Nobiletin

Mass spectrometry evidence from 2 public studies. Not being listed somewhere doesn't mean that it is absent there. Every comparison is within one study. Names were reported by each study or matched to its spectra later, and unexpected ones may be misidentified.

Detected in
mother bulb (Corydalis yanhusuo) [1 study]
son bulb (Corydalis yanhusuo) [1 study]
fruit (Eriobotrya japonica) [1 study]

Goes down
maturity period vs expansion period [son bulbs of field-grown Corydalis yanhusuo]: 1.6-fold (n=3)

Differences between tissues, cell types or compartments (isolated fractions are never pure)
son bulb vs mother bulb, expansion period [Corydalis yanhusuo]: 2.1-fold lower (n=3)